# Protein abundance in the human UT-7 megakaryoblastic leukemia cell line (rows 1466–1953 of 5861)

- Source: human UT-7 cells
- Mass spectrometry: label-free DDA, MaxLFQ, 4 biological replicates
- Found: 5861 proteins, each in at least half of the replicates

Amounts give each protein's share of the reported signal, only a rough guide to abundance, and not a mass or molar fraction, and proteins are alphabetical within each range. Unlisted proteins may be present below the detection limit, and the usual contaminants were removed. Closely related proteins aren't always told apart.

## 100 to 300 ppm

- ACP1
- AGK
- AP1G1
- APEH
- APOBR
- ARHGEF6
- ATP5MG
- ATP6V1C1
- B2M
- BYSL
- CD44
- CDC40
- CDK12
- CELF2
- CLPB
- CPSF2
- CTR9
- CUL3
- CYB5A
- DDI2
- DENR
- DFFA
- DIP2B
- DNAJB11
- DNAJC11
- DPP9
- DYNLL1
- ECI2
- ERO1A
- FANCI
- FHOD1
- FLII
- GBE1
- GNL2
- GNS
- GOLGA3
- GPS1
- GRHPR
- H1-3
- H3-3A
- HMGN5
- HSD17B11
- HSPA14
- IK
- INTS3
- ISG20L2
- IVD
- KIF4A
- LRPAP1
- MTCH2
- NDUFA9
- NUP43
- NUP62
- NUP85
- OSBP
- OSBPL8
- PALM2AKAP2
- PDHA1
- PPA2
- PPIE
- PPIH
- PPP2R5D
- PSMD10
- PSMD14
- PSMD9
- PSME4
- PSMF1
- PSTPIP2
- PTPN7
- PUM1
- PUS7
- RAC1
- RAE1
- RANBP3
- RBM27
- RDX
- RNF114
- ROCK1
- RTN1
- SEC24C
- SEPTIN11
- SEPTIN8
- SF3B6
- SGTA
- SLC25A24
- SOS1
- SPAG9
- STAM
- STUB1
- SULT1A1/SULT1A2
- TOMM5
- TP53BP1
- TRIM33
- TRIP12
- TRIR
- TRMT6
- TSNAX
- TSR1
- TUBA1C
- UBXN1
- UCK2
- UQCRQ
- VTA1
- ZMYM3
- ZNF638

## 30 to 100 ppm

- AARS2
- AASDHPPT
- ABCF3
- ABHD10
- ACAD9
- ACSL3
- ACTR1A
- ACTR1B
- ADAM10
- ADISSP
- AK4
- AK6
- AKAP8
- ALDOC
- ANKHD1
- ANKRD27
- AP3B1
- AP3D1
- ARFGAP2
- ARHGEF18
- ARID2
- ARMC5
- ARMC6
- ARRB1
- ASF1A
- ASF1B
- ATAD1
- ATG3
- ATL3
- ATP2A3
- ATP5F1D
- ATP6V1E1
- AUP1
- BICD2
- BMS1
- CALB2
- CBFA2T3
- CBFB
- CBR1
- CBX1
- CC2D1A
- CCNT1
- CD36
- CD99
- CDC42BPA
- CERS2
- CHAF1A
- CHAF1B
- CHD2
- CHMP4B
- CIAO1
- CIRBP
- CLASP2
- CLIC2
- CLIC4
- CLPTM1
- CLTB
- CMAS
- CNRIP1
- COASY
- COMT
- COPG2
- COPS5
- CPSF1
- CPSF3
- CPSF7
- CRKL
- CRNKL1
- CRYZ
- CSNK2A2
- CSTF3
- CUL4B
- CUTA
- DARS2
- DBNL
- DCAF7
- DCK
- DCPS
- DCXR
- DDRGK1
- DDX20
- DDX27
- DDX47
- DDX50
- DDX54
- DHX30
- DICER1
- DNAAF5
- DNPEP
- DNTTIP2
- DOCK11
- DPY30
- DR1
- DRAP1
- DUS3L
- EBP
- ECI1
- EDC3
- EEF1E1
- EIF2B2
- EIF2B3
- ELP1
- ERLIN2
- EXOC5
- FAF1
- FAF2
- FECH
- FHL3
- FIP1L1
- FKBP2
- FKBP8
- FNTA
- FRG1
- GATAD2A
- GBF1
- GINS3
- GLG1
- GLMN
- GMDS
- GMEB2
- GNAI3
- GNB4
- GNL1
- GNL3L
- GSTK1
- GTF3C5
- GUSB
- HACD3
- HAT1
- HAUS6
- HEBP1
- HECTD1
- HMBS
- HMMR
- ICAM3
- IDI1
- IGFBP4
- ILK
- IPO11
- ITGA5
- KANK2
- KDM3B
- KIF3B
- KIFC1
- KIT
- KRR1
- LAMP2
- LGALS9
- LIG3
- LIMS1
- LPCAT2
- LSM12
- LUZP1
- MAD1L1
- MAN2B1
- MAP2K2
- MAP4K4
- MAPK14
- MARCKS
- MARCKSL1
- MBOAT7
- MCCC2
- MCTS1
- ME2
- MEPCE
- MESD
- MFAP1
- MIA3
- MOB1A
- MORC2
- MPHOSPH10
- MPST
- MRPL37
- MRPL46
- MTOR
- MTR
- MYCBP
- MYO9B
- NAA25
- NAPG
- NCKAP1L
- NCLN
- NDC80
- NDE1
- NDUFA4
- NDUFA5
- NDUFAB1
- NDUFB10
- NDUFS2
- NDUFS6
- NDUFS7
- NDUFV1
- NECTIN2
- NELFA
- NELFB
- NEMF
- NFKB1
- NHP2
- NIFK
- NIPBL
- NOC4L
- NOL6
- NOP14
- NOP16
- NSDHL
- NUFIP2
- NUP188
- NUP54
- NXF1
- OCIAD1
- OGFR
- OSTF1
- OXSR1
- P3H1
- P4HA1
- PAF1
- PAIP1
- PAPOLA
- PAPSS1
- PC
- PCNT
- PCYT1A
- PDCD10
- PDCD6
- PDHB
- PDXDC1
- PELP1
- PGRMC1
- PHF6
- PHIP
- PHPT1
- PIP4K2A
- PITHD1
- PLA2G4A
- PLOD1
- POLDIP3
- POLR1A
- POLR1C
- POLR2H
- POR
- PPAT
- PPIF
- PPIG
- PPIL1
- PPIL4
- PPIP5K2
- PPM1A
- PPP1CC
- PPP1R10
- PPP1R18
- PPP1R7
- PPP1R8
- PPP1R9B
- PPP3R1
- PQBP1
- PRKAA1
- PRKAR2B
- PRKCB
- PRP4K
- PRPF38B
- PRPSAP2
- PSMB4
- PSMG2
- PTCD3
- PTPA
- PTRHD1
- PWP1
- RAB11FIP1
- RAB18
- RAB1B
- RAB3GAP1
- RAB3GAP2
- RAD21
- RB1
- RBM26
- RER1
- REXO2
- RFC2
- RFC3
- RFC4
- RFC5
- RNPS1
- ROCK2
- RPAP3
- RPL37A
- RPL7L1
- RPRD1A
- RPRD1B
- RPRD2
- RTCA
- RTF1
- RTN3
- RTTN
- SBDS
- SCFD1
- SCRIB
- SCYL1
- SDAD1
- SEC24D
- SEC61B
- SFXN1
- SIN3A
- SKIC8
- SLC16A1
- SLC25A13
- SLC27A2
- SLC2A1
- SMAP2
- SNAP23
- SNRPF
- SNX6
- SORD
- SPC24
- SPEN
- SRSF4
- STIM1
- STX4
- STXBP3
- SUCLA2
- SUCLG2
- SUMO1
- SUMO3
- SURF4
- SWAP70
- SYNGR2
- TACC3
- TARS2
- TBC1D15
- TBCD
- TES
- TEX2
- TFG
- THOC3
- THOC5
- THUMPD1
- TIMM13
- TIMM9
- TLN2
- TM9SF2
- TMED2
- TMEM33
- TMEM43
- TMX3
- TOMM22
- TOMM34
- TRIP10
- TRIP13
- TRMT112
- TRMT1L
- TRRAP
- TTC4
- TTI1
- TTK
- TUBA1A
- TUBB6
- UAP1
- UBE2O
- UBE3A
- UBXN6
- UCHL3
- UPF2
- UQCRB
- URB1
- USP11
- USP48
- UTP14A
- UTRN
- VAPB
- VPS26A
- VPS52
- WAPL
- WDHD1
- WDR3
- WDR5
- WDR77
- WNK1
- WRNIP1
- XRCC1
- YME1L1
- ZC3H11A
- ZNF598
- ZNG1B
- ZW10